== Macaca mulatta T-complex protein 1 subunit alpha (TCP1) [F6T4X7] ==

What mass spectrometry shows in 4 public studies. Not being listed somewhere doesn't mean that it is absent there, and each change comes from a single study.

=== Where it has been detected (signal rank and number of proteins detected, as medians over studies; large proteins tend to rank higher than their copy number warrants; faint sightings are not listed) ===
* seminal plasma; #160 of 1600 (1 study)
* thymus; #400 of 6800 (1 study)
* adrenal gland; #410 of 7100 (1 study)
* hippocampus; #460 of 5800 (1 study)
* cecum; #500 of 6500 (1 study)
* fallopian tube; #520 of 6400 (1 study)
* hypothalamus; #520 of 6100 (1 study)
* spleen; #540 of 6400 (1 study)
* stomach; #560 of 6600 (1 study)
* supramarginal gyrus; #560 of 6200 (1 study)
* pituitary gland; #610 of 7200 (1 study)
* frontal pole; #580 of 6000 (1 study)
* ileocecum; #560 of 5300 (1 study)
* superior temporal gyrus; #600 of 6000 (1 study)
* kidney; #600 of 5900 (1 study)
* ovary; #550 of 4400 (1 study)
* duodenum; #650 of 5900 (1 study)
* aortic arch; #600 of 4800 (1 study)
* uterus; #650 of 4800 (1 study)
* carotid artery; #630 of 4500 (1 study)
* lung; #790 of 6200 (1 study)
* thyroid gland; #710 of 5000 (1 study)
* skin of back; #740 of 5300 (1 study)
* pancreas; #780 of 5300 (1 study)
* femoral vein; #640 of 3300 (1 study)
* facial skin; #660 of 3400 (1 study)
* femoral artery; #690 of 3500 (1 study)
* heart; #960 of 3300 (1 study)
* entorhinal cortex; #610 of 1300 (1 study)
* primary visual cortex; #660 of 1200 (1 study)
* dorsolateral prefrontal cortex; #640 of 1100 (1 study)
* skeletal muscle; #880 of 2000 (1 study)

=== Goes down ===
* albumin-depleted amniotic fluid from pregnant rhesus macaques; gestation day 135 vs day 85: 1.4x (n=7)
* albumin-depleted amniotic fluid from pregnant rhesus macaques; gestation day 135 vs day 110: 1.7x (n=7)